## Mus musculus Cryab, Alpha-crystallin B chain

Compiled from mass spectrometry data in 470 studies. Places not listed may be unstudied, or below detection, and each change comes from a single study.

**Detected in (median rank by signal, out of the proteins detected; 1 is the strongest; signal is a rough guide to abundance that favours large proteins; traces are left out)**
lens fiber cells — rank 6 of 2300 (1 study)
lens — rank 16 of 3100 (2 studies, 9 to 24)
renal proximal tubule cells — rank 15 of 2000 (1 study)
peripheral nerve — rank 35 of 2900 (1 study)
NCU10K cells — rank 41 of 3600 (1 study)
C2C12 myotubes — rank 48 of 3700 (4 studies, 17 to 680)
left ventricle — rank 65 of 4600 (7 studies, 15 to 160)
soleus muscle — rank 52 of 2700 (9 studies, middle half 31 to 84)
skeletal muscle fibers — rank 42 of 1500 (3 studies, 16 to 110)
right ventricle — rank 90 of 4800 (4 studies, 35 to 130)
pericytes — rank 93 of 5000 (1 study)
sciatic nerve — rank 100 of 5500 (6 studies, 44 to 340)
muscle-tendon junction — rank 98 of 3400 (1 study)
heart — rank 100 of 3300 (40 studies, middle half 75 to 140)
quadriceps muscle — rank 99 of 3100 (3 studies, 67 to 230)
right atrium — rank 130 of 5500 (2 studies, 76 to 190)
left atrium — rank 140 of 5300 (2 studies, 98 to 190)
tibialis anterior muscle — rank 92 of 1900 (4 studies, 63 to 190)
dorsal root ganglion — rank 200 of 7900 (3 studies, 180 to 300)
heart infarct border zone — rank 130 of 2900 (1 study)
C2C12 myoblasts — rank 100 of 1700 (1 study)
skeletal muscle — rank 140 of 3000 (18 studies, middle half 100 to 270)
C2C12 cells — rank 210 of 6100 (2 studies, 160 to 260)
triceps brachii muscle — rank 120 of 2000 (1 study)
heart left ventricle — rank 150 of 2500 (8 studies, middle half 110 to 230)
gastrocnemius muscle — rank 160 of 2300 (8 studies, middle half 110 to 210)
cornea (Mus musculus with Homo sapiens) — rank 95 of 830 (1 study)
GT1-7 cells — rank 210 of 3700 (1 study)
diaphragm — rank 270 of 6100 (1 study)
cardiomyocytes — rank 140 of 1600 (4 studies, 130 to 240)
corpus callosum — rank 310 of 5100 (2 studies, 140 to 480)
retina — rank 300 of 4500 (12 studies, middle half 220 to 930)
cardiac outflow tract — rank 350 of 6200 (1 study)
rectus femoris muscle — rank 230 of 2700 (1 study)
muscle — rank 280 of 3500 (3 studies, 160 to 320)
extensor digitorum longus muscle — rank 310 of 3400 (2 studies, 220 to 400)
flexor digitorum brevis muscle — rank 220 of 1700 (1 study)
cortical astrocytes — rank 390 of 3900 (2 studies, 360 to 420)
B16-F10 cells — rank 580 of 7400 (1 study)
mIMCD-3 cells — rank 490 of 5100 (2 studies, 180 to 800)
spinal cord — rank 420 of 3300 (5 studies, 200 to 540)
granulosa cells — rank 460 of 3200 (1 study)
cochlea — rank 300 of 1300 (1 study)
embryonic heart ventricle — rank 190 of 500 (1 study)
tendon — rank 480 of 3000 (2 studies, 75 to 880)
aortic root — rank 440 of 2400 (1 study)
ventral tegmental area — rank 520 of 3200 (1 study)
hypothalamus — rank 580 of 3900 (9 studies, middle half 280 to 820)
back skin — rank 580 of 3600 (1 study)
CLU177 cells — rank 630 of 4100 (1 study)
primary myoblasts — rank 700 of 5000 (2 studies, 280 to 1100)
aorta — rank 550 of 2800 (6 studies, 410 to 2000)
Renca cells — rank 340 of 920 (1 study)
kidney medullary cells — rank 760 of 4200 (1 study)
cortex — rank 760 of 4200 (3 studies, 600 to 1100)
kidney — rank 870 of 5100 (25 studies, middle half 710 to 1400)
blood plasma — rank 510 of 1700 (2 studies, 390 to 620)
thoracic aorta — rank 1100 of 7900 (1 study)
brain — rank 910 of 5100 (37 studies, middle half 580 to 1500)
dendritic cells — rank 310 of 560 (1 study)
tear fluid — rank 500 of 1300 (2 studies)
forepaw — rank 820 of 3500 (1 study)
lung fibroblasts — rank 1200 of 7100 (1 study)
cornea — rank 460 of 1000 (2 studies, 350 to 580)
pulmonary artery smooth muscle cells — rank 700 of 2200 (1 study)
hippocampus — rank 950 of 4100 (39 studies, middle half 760 to 1200)
stomach — rank 1300 of 7700 (3 studies, 1300 to 2300)
lung — rank 1100 of 5700 (19 studies, middle half 890 to 1500)
nucleus accumbens — rank 650 of 1900 (3 studies, 530 to 910)
forebrain — rank 1000 of 4700 (2 studies, 850 to 1200)
cerebrospinal fluid — rank 670 of 1800 (1 study)
kidney (Mus musculus with Mouse kidney parvovirus) — rank 740 of 2100 (1 study)
thalamus — rank 1200 of 5200 (2 studies, 760 to 1600)
cerebellum — rank 1100 of 4500 (8 studies, middle half 840 to 1400)
hippocampal CA pyramidal cell layer — rank 1000 of 3800 (1 study)
ventral mesencephalon — rank 660 of 1500 (1 study)
muscle stem cells — rank 1300 of 5900 (2 studies, 350 to 2300)
astrocytes — rank 1400 of 6800 (2 studies, 370 to 2500)
cerebral cortex — rank 1200 of 4500 (11 studies, middle half 810 to 1300)
medial forebrain bundle — rank 680 of 1500 (1 study)
nucleus pulposus — rank 1200 of 4300 (1 study)
striatum — rank 1200 of 4700 (11 studies, middle half 770 to 1400)
circle of Willis — rank 1100 of 4000 (1 study)
brown adipose tissue — rank 1100 of 3800 (10 studies, middle half 790 to 1700)
frontal cortex — rank 1200 of 4200 (3 studies, 500 to 1800)
brain endothelial cells — rank 1300 of 4300 (4 studies, 760 to 3000)
podocytes — rank 1500 of 5500 (2 studies, 920 to 2000)
motor cortex — rank 920 of 2100 (1 study)
NIH-3T3 cells — rank 1600 of 5800 (4 studies, 860 to 4300)
skin — rank 1100 of 2600 (3 studies, 430 to 1300)
pelvis — rank 1700 of 6100 (1 study)
paw skin — rank 1900 of 6900 (2 studies, 540 to 3200)
bone marrow — rank 1800 of 6200 (3 studies, 560 to 2400)
mammary tumor cells — rank 1200 of 2800 (2 studies, 540 to 1900)
embryonic fibroblasts — rank 2000 of 6400 (15 studies, middle half 1100 to 2300)
colon — rank 1600 of 4400 (8 studies, middle half 1400 to 2100)
dentate gyrus granule cell layer — rank 1500 of 3700 (1 study)
olfactory bulb — rank 1800 of 5200 (2 studies, 1400 to 2200)
Y1 cells — rank 1500 of 3400 (1 study)
subcutaneous adipose tissue — rank 2000 of 6200 (2 studies, 1400 to 2700)
epididymal white adipose tissue — rank 2000 of 6200 (3 studies, 1400 to 5000)
visceral adipose tissue — rank 2100 of 6400 (2 studies, 1400 to 2800)
lung tumor — rank 1900 of 5000 (2 studies, 960 to 2700)
hippocampal slice culture — rank 1100 of 1800 (1 study)
prefrontal cortex — rank 2000 of 5600 (4 studies, 1100 to 3100)
RAW264.7 cells — rank 1400 of 2800 (1 study)
adipose tissue — rank 2200 of 6500 (1 study)
superior mesenteric artery — rank 1400 of 2400 (1 study)
Purkinje cells — rank 1400 of 2600 (1 study)
large intestine — rank 2400 of 7300 (1 study)
subcutaneous white adipose tissue — rank 2200 of 6100 (3 studies, 1300 to 3100)
urine — rank 1200 of 2000 (1 study)
cardiac endothelial cells — rank 1300 of 2100 (1 study)
forearm bone — rank 2300 of 6400 (1 study)
microglia — rank 2400 of 6700 (4 studies, 1700 to 2800)
fibroblasts — rank 2100 of 4800 (1 study)
neuroblastoma tumor — rank 2700 of 8200 (2 studies, 2400 to 3100)
cultured microglia — rank 2600 of 7000 (1 study)
spinal cord neural stem cells — rank 2300 of 5400 (1 study)
neural retina — rank 2500 of 6200 (2 studies, 460 to 4500)
abscess interface (Mus musculus with Staphylococcus aureus) — rank 1500 of 2200 (1 study)
liver-recruited macrophages — rank 2200 of 4600 (1 study)
midbrain — rank 2400 of 5100 (1 study)
reprogrammed hepatocytes — rank 2100 of 3800 (1 study)
glomerulus — rank 2400 of 5100 (2 studies, 1700 to 3100)
pancreatic islets — rank 3100 of 8500 (2 studies, 2700 to 3500)
saliva — rank 1800 of 2700 (1 study)
intestine — rank 2800 of 6200 (2 studies, 2200 to 3300)
B16 cells — rank 2700 of 5600 (1 study)
colon (Mus musculus with Citrobacter rodentium) — rank 2600 of 4700 (1 study)
tenocytes — rank 3000 of 6200 (1 study)
kidney tubules — rank 3000 of 6100 (2 studies, 2600 to 3400)
glomeruli — rank 4000 of 9700 (1 study)
gonadal white adipocytes — rank 3600 of 7600 (1 study)
lung neutrophils — rank 2500 of 3800 (1 study)
cortico-hippocampal neurons — rank 2600 of 3800 (1 study)
AML12 cells — rank 3100 of 5600 (2 studies, 1300 to 4900)
sperm — rank 2800 of 4200 (1 study)
cortical GFP-negative cells — rank 3100 of 4700 (1 study)
MH22a cells — rank 3600 of 6300 (1 study)
kidney glomerulus — rank 4400 of 8800 (1 study)
distal colon — rank 3800 of 6000 (1 study)
bone marrow inflammatory monocytes — rank 4100 of 6700 (1 study)
hepatoma cells — rank 4700 of 8600 (1 study)
small cell lung cancer cells — rank 3900 of 5700 (1 study)
pancreas — rank 4700 of 7900 (1 study)
proximal colon — rank 4100 of 5900 (1 study)
colon epithelial cells — rank 4700 of 7300 (2 studies, 4700 to 4800)

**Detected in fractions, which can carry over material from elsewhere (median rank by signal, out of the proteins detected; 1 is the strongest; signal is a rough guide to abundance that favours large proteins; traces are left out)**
lens, membranes — rank 3 of 330 (1 study)
lens, cytoskeleton — rank 9 of 200 (1 study)
skeletal muscle, insoluble fraction — rank 32 of 1800 (1 study)
kidney, nuclear extract — rank 75 of 7200 (1 study)
sciatic nerve, myelin — rank 32 of 1000 (1 study)
skeletal muscle, soluble fraction — rank 95 of 3100 (1 study)
lung, nuclear extract — rank 160 of 7400 (1 study)
GT1-7 cells, light organelle pellet — rank 110 of 3500 (1 study)
GT1-7 cells, mitochondria — rank 150 of 3400 (1 study)
C2C12 cells, cytoplasm — rank 230 of 6900 (1 study)
skeletal muscle, cytosol — rank 110 of 1500 (1 study)
heart, membranes — rank 170 of 3800 (2 studies, 130 to 220)
heart, mitochondria — rank 160 of 1700 (5 studies, 120 to 270)
triceps brachii muscle, soluble fraction — rank 110 of 720 (1 study)
brain and spinal cord, myelin — rank 290 of 4400 (1 study)
heart, decellularized extracellular matrix — rank 220 of 2600 (1 study)
tail tendon, soluble fraction — rank 250 of 2600 (1 study)
brain, myelin — rank 130 of 640 (3 studies, 94 to 220)
gastrocnemius muscle, soluble fraction — rank 340 of 4300 (1 study)
primary myoblasts, cytoplasm — rank 400 of 3800 (1 study)
brain, peptide fraction (molecular weight cut-off filtrate) — rank 160 of 630 (1 study)
hippocampus, cytosol — rank 630 of 7800 (1 study)
spinal cord, insoluble fraction — rank 480 of 3800 (1 study)
astrocytes, culture medium — rank 460 of 3400 (1 study)
prostate dorsolateral lobe, extracellular matrix — rank 290 of 1200 (1 study)
cerebral cortex, cytosol — rank 770 of 8200 (1 study)
cerebral cortex, synaptosomes — rank 780 of 8100 (1 study)
heart, integral membranes — rank 310 of 1100 (1 study)
C2C12 myotubes, culture medium — rank 340 of 1200 (1 study)
hippocampus, synaptosomes — rank 770 of 5600 (2 studies, 640 to 900)
embryonic fibroblasts, cytoplasm — rank 470 of 2000 (1 study)
heart left ventricle, soluble fraction — rank 660 of 3800 (1 study)
brain, nucleus — rank 600 of 3100 (1 study)
synaptosomes — rank 650 of 3000 (1 study)
lung, soluble fraction — rank 540 of 1900 (1 study)
brain, mitochondria — rank 620 of 2400 (1 study)
striatum, synaptosomes — rank 1100 of 7800 (1 study)
retina, membranes — rank 930 of 4200 (1 study)
brain, pericentric heterochromatin — rank 770 of 2800 (1 study)
C2C12 cells, nucleus — rank 1500 of 5800 (1 study)

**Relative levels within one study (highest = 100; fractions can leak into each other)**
heart 100, skeletal muscle 62, liver 42, lung 40, down to cerebellum 29
microglia 100, cultured microglia 35
kidney 100, brain 76, liver 36
heart 100, skeletal muscle 13, brain 7, stomach 4, down to gonadal adipose tissue 1
sciatic nerve 100, dorsal root ganglion 27, dorsal spinal cord 19, paw skin 18
tectum 100, septum 86, striatum 79, cerebellum 47, down to olfactory bulb 32

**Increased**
angiotensin II infusion vs no angiotensin II, in control mice, in whole aorta of Srf-floxed mice treated with tamoxifen: 1.9× (n=6)
LmnaG609G/G609G progeria (Mmp13+/+) vs wild type, in aortic arch of 10-week-old mice (formalin-fixed, paraffin-embedded): 3.4× (n=5)
voluntary wheel running vs sedentary, male mice at ZT4, in biceps femoris muscle of young mice: 1.6× (n=3)
4 weeks vs 1 week of age, in brain of C57BL/6J mice: 8.9× (n=9)
8 weeks vs 4 weeks of age, in brain of C57BL/6J mice: 2.1× (n=10)
3 months vs 1 month old, wild type, in crude synaptic vesicle fraction from brains of mice: 2.7× (n=3)
10 months vs 1 month old, wild type, in crude synaptic vesicle fraction from brains of mice: 3.1× (n=3)
endothelial Foxf2 knockout vs control, in CD31-enriched brain endothelial cells from 6-month-old mice: 8.8× (n=6)
Acly shRNA knockdown vs control, in mouse C3H10T1/2 cells: 5× (n=3)
DSS-induced colitis vs healthy control, in colon of adult C57BL/6 mice: 1.7× (n=2)
Beng50 vs untreated, wild-type cells, in cultured mouse cells with wild-type ZNG1: 1.5× (n=4)
ZNG1 mutant vs wild type, both with Beng50, in cultured mouse cells with mutant ZNG1 vs cultured mouse cells with wild-type ZNG1: 1.5× (n=4)
serum/LIF steady state vs 2iL ground state, in mouse E14Tg2a embryonic stem cells: quantified only in SL steady state (n=3)
2iL to serum/LIF for 1 day vs 2iL, in mouse E14Tg2a embryonic stem cells: quantified only in SL day 1 (n=3)
COX10 knockout vs wild type, in gastrocnemius muscle of adult male mice: 2.7× (n=3)
Bud23 knockout (Mck-Cre) vs Cre-negative littermate control, in hearts of 26-day-old Bud23 fl/fl mice: 1.5× (n=3)
heterozygous Chchd10 mutant knock-in vs wild type, in heart tissue of mice: 1.7× (n=4)
cardiac-specific Cox10 knockout vs wild type, in heart of young mice: 1.4× (n=5)
6-AN/Cys@ZIF-8 (24 h) vs untreated, in mouse Hepa1-6 hepatoma cells: quantified only in 6-AN/Cys@ZIF-8 (n=4)
unilateral ureteral obstruction vs sham operation, in kidney of adult mice: 3.9× (n=5)
30% caloric restriction vs ad libitum feeding, both with vehicle, in kidney of adult male C57Bl6 mice: 4.4× (n=5)
4 weeks vs 1 week of age, in kidney of C57BL/6J mice: 4.5× (n=10)
ischemia-reperfusion injury vs sham, both on control diet, in kidney of male mice: 3.6× (n=3)
ischemia-reperfusion injury vs sham, both on methionine-deprived diet, in kidney of male mice: 2.6× (n=3)
ethanol vs untreated, in wild-type cells, in mouse kidney medullary (KM) cells: 2.3× (n=3)
ethanol vs untreated, in Bbs4 knockout cells, in mouse kidney medullary (KM) cells: 2.3× (n=3)
postnatal day 1 vs embryonic day 15.5, wild type, in whole lenses of postnatal day 1 C57BL/6J mice vs whole lenses of embryonic day 15.5 C57BL/6J mice: 8.3× (n=3)
postnatal day 30 vs postnatal day 1, wild type, in whole lenses of postnatal day 30 C57BL/6J mice vs whole lenses of postnatal day 1 C57BL/6J mice: 7.9× (n=3)
CCl4 vs olive oil control, in liver of male C57BL/6 mice: 1.5× (n=3)
450 mOsm/l medium vs 350 mOsm/l control, both at 37 °C, in quiescent primary lung fibroblasts from mice, grown to confluence in culture: 1.7× (n=2)
32 °C vs 37 °C, both in 350 mOsm/l medium, in quiescent primary lung fibroblasts from mice, grown to confluence in culture: 1.3× (n=2)
osmotic stress (sucrose 450 mosm/L, 24 h) vs control medium, both Bpgm knockdown, in mouse embryonic fibroblast (MEF) cells: 13× (n=5)
tirapazamine-resistant subline (kept in 5 µM tirapazamine) vs parental line, in mouse MH22a hepatoma cells: 3.3× (n=3)
valinomycin vs vehicle, in mouse NIH-3T3 fibroblasts: quantified only in Valinomycin (n=3)
Erk1 R84H vs wild-type Erk1, day 3, in NIH3T3 mouse fibroblast stable clones expressing human Erk1: 4.5× (n=3)
day 3 vs day 1 after plating, Erk1 R84H, in NIH3T3 mouse fibroblast stable clones expressing human Erk1: 6.1× (n=3)
cerulein-induced acute pancreatitis vs sham, in pancreas of mice: 22× (n=6)
beta-cell Vps41 knockout vs floxed control, in pancreatic islets of female mice: 4.2× (n=3)
cligosiban vs vehicle gel, both with imiquimod, in back skin of adult mice: 1.5× (n=6)
anti-IL-17RA antibody vs vehicle gel, both with imiquimod, in back skin of adult mice: 1.9× (n=6)
hypergravity (3 g) vs normal gravity (1 g), in soleus muscle of adult male C57BL/6J mice: 1.6× (n=5)
exercise training vs sedentary, in triceps muscle of mice: 1.6× (n=5)
high-fat diet vs control diet, in visceral white adipose tissue of adult male C57BL/6 mice: 4.4× (n=6)
high-fat diet in low responders vs control diet, in visceral white adipose tissue of adult male C57BL/6 mice: 4.5× (n=6)

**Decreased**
high-fat diet vs regular chow diet, 6 months, in aorta of Ldlr-deficient mice: 1.6× (n=4)
Compound 27 Elovl1 inhibitor (5 days) vs vehicle, in cytoplasmic fraction of bone marrow cells from INR leukemic mice co-cultured with bone marrow endothelial cells: 2.9× (n=3)
Zbed6 knockout vs wild type, in C2C12 mouse myoblast cells: 6.6×
Igf2 GGCT motif deletion vs wild type, in C2C12 mouse myoblast cell lysates: 6.8×
T-cadherin siRNA vs control siRNA, in C2C12 mouse myotubes: 1.7× (n=4)
sorafenib vs DMSO, in C2C12 mouse myotubes: 2.7× (n=3)
neonatal vs normal-hearing adult, in cochleae of male BALB/c mice vs cochleae of adult male BALB/c mice: 8× (n=3)
CYLD-deficient vs wild-type, day 3 of reprogramming, in mouse embryonic fibroblasts and early iPSC colonies during reprogramming with Yamanaka factors: 1.6× (n=3)
CYLD-deficient vs wild-type, day 4 of reprogramming, in mouse embryonic fibroblasts and early iPSC colonies during reprogramming with Yamanaka factors: 4.2× (n=3)
Clpp knockout vs control, both with non-targeting siRNA, in immortalized mouse embryonic fibroblasts: 2.2× (n=3)
Lonp1 siRNA knockdown (48 h) vs non-targeting siRNA, in immortalized mouse embryonic fibroblasts: 1.6× (n=3)
Clpp knockout plus Lonp1 knockdown vs control, in immortalized mouse embryonic fibroblasts: 2.3× (n=3)
RDEB vs wild type, 10 weeks old, in forepaws of mice: 2.5× (n=3)
96 h vs 0 h, in mouse embryonic stem cell-derived gastruloids: quantified only in 0 h (n=3)
120 h vs 0 h, in mouse embryonic stem cell-derived gastruloids: quantified only in 0 h (n=3)
SUCNR1 knockout vs wild type, in hepatic stellate cells isolated from mouse liver: 3.6×
Lrrc58 siRNA B vs scramble siRNA, in primary hepatocytes isolated from mouse liver, cultured: 2× (n=5)
type 2 diabetes (DMSO vehicle) vs healthy control, in hippocampus of adult mice: 3.1× (n=4)
wild-type Citrobacter rodentium infection vs uninfected, in intestinal epithelial cells isolated from the colon of mice: 1.5× (n=2)
Foxn1 overexpression vs GFP control, both in hypoxia, in cultured mouse keratinocytes co-cultured with dermal fibroblasts: 2.1×
bleomycin vs saline, in Vcan heterozygous mice, in lung tissue of mice: 1.5× (n=3)
valinomycin with oleic acid vs valinomycin alone, in mouse NIH-3T3 fibroblasts: 3× (n=3)
14-week-old vs 4-week-old females, in paw skin (dermis and epidermis) of C57BL/6J mice: 2.7× (n=4)
spared nerve injury vs sham surgery, 14 days after, in sciatic nerve of 4-week-old male mice: 1.6× (n=6)
high-fat diet vs control diet, in subcutaneous white adipose tissue of adult male C57BL/6 mice: 2.5× (n=6)
corneal abrasion (18 h) vs basal, in Pax6+/+ mice, in tears of adult female mice: 1.5× (n=5)

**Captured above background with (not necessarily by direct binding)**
HDAC1-FLAG pull-down vs control pull-down, in anti-FLAG pull-downs from mouse embryonic fibroblasts: quantified only in HDAC1-FLAG (n=4)
titin-BioID knock-in vs wild type, in streptavidin pull-downs from quadriceps muscle of adult mice: 2.4× (n=3)
B2 SINE 5' fragment RNA pull-down vs biotin-only pull-down, in sciatic nerve axoplasm of mice, pulled down with biotinylated RNA: 3.1× (n=3)
B2 SINE 3' fragment RNA pull-down vs biotin-only pull-down, in sciatic nerve axoplasm of mice, pulled down with biotinylated RNA: 2.7× (n=3)

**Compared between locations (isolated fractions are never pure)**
cerebellum vs hippocampus, males, in Mus musculus synaptic membranes: 2.4× higher (n=4)
dentate gyrus granule cells vs CA pyramidal cells, in Mus musculus: 1.7× lower (n=2)
distal vs proximal colon epithelium, in Mus musculus: 2.6× higher (n=4)
heart vs skeletal muscle, in Mus musculus: 1.8× higher (n=4)
kidney vs liver, ZT4, in Mus musculus nuclear extract: 180× higher (n=3)
kidney vs liver, ZT7, in Mus musculus nuclear extract: 83× higher (n=3)
kidney vs liver, ZT10, in Mus musculus nuclear extract: 7.8× higher (n=3)
left atrium vs left ventricle, in heart tissue of mice: 1.6× lower (n=3)
liver vs brain, in Mus musculus: 1.7× lower (n=2)
liver vs brain, in Mus musculus: 2.1× lower (n=2)
lung vs liver, ZT7, in Mus musculus nuclear extract: 51× higher (n=3)
lung vs liver, ZT10, in Mus musculus nuclear extract: 4.3× higher (n=3)
podocytes vs endothelial cells, in Mus musculus: 29× higher (n=5)
type IIb vs type I fibers, in myosin-heavy-chain-immunolabeled, laser-microdissected skeletal muscle fibers from soleus and tibialis anterior of wild-type mice: 4.6× lower (n=15)
type IIx vs type I fibers, in myosin-heavy-chain-immunolabeled, laser-microdissected skeletal muscle fibers from soleus and tibialis anterior of wild-type mice: 3.6× lower (n=13)

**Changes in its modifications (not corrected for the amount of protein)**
K166 ubiquitylation (GlyGly on lysine) (P23927): MuRF1 overexpression vs empty vector control, in tibialis anterior muscle of adult C57BL/6 mice electroporated with plasmid: 1.9× higher (n=4)
S59 phosphorylation (P23927): enalapril and metoprolol vs saline, in sham-operated mice, in left ventricle tissue of adult mice: 3.5× lower (n=6)